## Sus scrofa STRBP, Spermatid perinuclear RNA-binding protein

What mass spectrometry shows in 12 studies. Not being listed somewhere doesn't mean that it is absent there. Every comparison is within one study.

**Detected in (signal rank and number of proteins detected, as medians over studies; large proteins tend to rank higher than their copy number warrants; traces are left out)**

cecum — no. 300 of 3500 (1 study)
proximal colon — no. 360 of 3500 (1 study)
duodenum — no. 480 of 3500 (1 study)
stomach pylorus — no. 760 of 3000 (1 study)
granulosa cells — no. 850 of 3700 (2 studies, 760 to 930)
distal colon — no. 950 of 3200 (1 study)
pituitary gland — no. 1400 of 6400 (1 study)
lung — no. 1400 of 6100 (1 study)
liver — no. 1600 of 5600 (1 study)
pancreas — no. 1800 of 6500 (2 studies, 610 to 3000)
jejunum — no. 1300 of 3500 (1 study)
ileum — no. 1500 of 3300 (1 study)
endometrium — no. 2000 of 5100 (1 study)
anterior pituitary cells — no. 3000 of 6400 (1 study)
pancreatic ductal organoids — no. 3400 of 8300 (1 study)
cerebral cortex — no. 3100 of 4600 (1 study)